# Dmel\CG16713 – RH15675p in Drosophila melanogaster

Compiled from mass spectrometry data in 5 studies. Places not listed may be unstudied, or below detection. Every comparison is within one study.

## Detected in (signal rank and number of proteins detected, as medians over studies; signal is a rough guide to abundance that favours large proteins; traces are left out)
  head [no. 2800 of 4600 (2 studies, 2400 to 3300)]

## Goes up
  indirect flight muscles of adult Drosophila melanogaster | salm knockdown vs wild type | 2.5x (n=2)

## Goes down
  Drosophila melanogaster prepupae | Lsp2 knockdown vs control | 1.7x (n=6)

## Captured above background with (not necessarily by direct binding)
  NeutrAvidin pull-downs of biotinylated proteins from fat body of Drosophila melanogaster larvae 6 h after wing imaginal disc ablation | Golgi Mgat2-TurboID vs cytosolic V5-TurboID labeling | 62x (n=3)
  NeutrAvidin pull-downs of biotinylated proteins from fat body of Drosophila melanogaster larvae 6 h after wing imaginal disc ablation | ER BirA*G3-ER vs cytosolic V5-TurboID labeling | 15x (n=3)
  NeutrAvidin pull-downs of biotinylated proteins from fat body of Drosophila melanogaster larvae 6 h after wing imaginal disc ablation | Golgi Mgat2-TurboID vs lacZ without TurboID | 97x (n=3)
  NeutrAvidin pull-downs of biotinylated proteins from fat body of Drosophila melanogaster larvae 0 h after wing imaginal disc ablation | Golgi Mgat2-TurboID vs cytosolic V5-TurboID labeling | 170x (n=3); this study has 3 more such comparisons
  biotinylated proteins pulled down from larval hemolymph of Drosophila melanogaster expressing a biotin ligase in the fat body | Golgi Mgat2-TurboID vs lacZ control without TurboID | quantified only in Golgi Mgat2-TurboID (n=3)
  biotinylated proteins pulled down from larval hemolymph of Drosophila melanogaster expressing a biotin ligase in the fat body | Golgi Mgat2-TurboID vs cytosolic V5-TurboID | quantified only in Golgi Mgat2-TurboID (n=3)
  biotinylated proteins pulled down from larval hemolymph of Drosophila melanogaster expressing a biotin ligase in the fat body | ER BirA*G3-ER vs lacZ control without TurboID | quantified only in ER BirA*G3 (n=3)

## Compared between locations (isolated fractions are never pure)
  Drosophila melanogaster | jump muscle vs flight muscle | 2x higher (n=2)